== Serum metabolites of untreated adult zebrafish ==

These are control adult zebrafish kept in autoclaved facility water. Blood was collected by briefly centrifuging anaesthetised fish from a tail-fin cut, then allowed to clot, and serum was extracted with methanol, acetonitrile and water. Extracts were analysed by HILIC LC-MS in negative ion mode.

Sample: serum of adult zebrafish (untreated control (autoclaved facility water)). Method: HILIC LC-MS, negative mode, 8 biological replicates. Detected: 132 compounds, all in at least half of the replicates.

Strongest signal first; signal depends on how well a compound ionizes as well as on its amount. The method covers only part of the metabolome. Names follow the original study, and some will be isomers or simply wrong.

  Taurine
  Lactic acid
  Glycolic acid
  Alanine
  Citric acid
  2-Hydroxybutyric acid
  Malic acid
  Leucine
  Valine
  N-Methylaspartic acid
  Glutamic acid
  Pyroglutamic acid
  Ascorbic acid
  Isoleucine
  N-Acetylaspartic acid
  Aspartic acid
  Phenylalanine
  Histidine
  Xanthine
  Tyrosine
  Serine
  Oxalic acid
  Asparagine
  Threonine
  Allothreonine
  2-Oxoglutaric acid
  Maleic acid
  Glutathione
  Homovanillic acid or Hydroxyphenyllactic acid
  Proline
  Benzoic acid
  4-Hydroxybenzaldehyde
  3-Hydroxybenzaldehyde
  Glycerol
  Tryptophan
  Methionine
  Fumaric acid
  Pantothenic acid
  Citramalic acid
  Arabinose
  2-Hydroxyglutaric acid
  Isocitric acid
  Glycerol 3-phosphate
  beta-Glycerophosphoric acid
  Arginine
  Succinic acid
  Methylmalonic acid
  Uric acid
  Glycine
  myo-Inositol
  Phosphoethanolamine
  Uracil
  Hydroxyproline
  Quinolinic acid
  N-Acetylneuraminic acid
  2-Methylpropanal
  Glucose
  2-Aminoisobutyric acid
  Aminoisobutyric acid
  Fructose
  GABA
  3-(2-Hydroxyphenyl)propanoic acid
  Gluconic acid
  Sorbitol
  Galactitol
  Uridine
  Nicotinamide
  Phosphoenolpyruvic acid
  Lysine
  Ribose 5-phosphate
  Xylitol
  Arabitol
  2-Methoxyethanol
  Methylglyoxal
  Acrylic acid
  Xylose
  N-Formylmethionine
  3,4-Dihydroxybenzoic acid
  Thymine
  Itaconic acid
  Mevalonic acid
  N-Acetylasparagine
  UDP-N-acetylhexosamine
  Raffinose
  3-Dehydroshikimic acid
  Hexose phosphate
  Tartaric acid
  Mannose 6-phosphate
  Galactose 1-phosphate
  2-Phosphoglyceric acid
  3-Phosphoglyceric acid
  N-Acetylglutamic acid
  S-Adenosylhomocysteine
  Cellobiose
  N-Formylglycine
  Melibiose
  trans-Aconitic acid
  N-Acetylmethionine
  Erythritol
  Anserine
  Threitol
  Ornithine
  3-Hydroxybenzoic acid
  N-Acetylphenylalanine
  2-Hydroxy-4-(methylthio)butyric acid
  Azelaic acid
  Maltose
  3-Methoxy-4-hydroxyphenylglycol
  ADP-ribose
  Gluconolactone
  Sucrose
  Hypotaurine
  N-Acetylleucine
  Triose phosphate
  3-Sulfinoalanine
  Lumichrome
  N-Methylglutamic acid
  Glucaric acid
  Dihydrouracil
  IMP
  Cysteic acid
  UMP
  GMP
  N6-Isopentenyladenine
  Methyl galactoside
  CMP
  UDP-glucuronic acid
  CDP-Ethanolamine
  Stachyose
  ADP
  Psicose
  AMP

Taurine, lactic acid and glycolic acid give the strongest signals, followed by amino acids and the organic acids citrate and malate. Blood was drawn from a tail wound, so a little tissue fluid may enter the samples.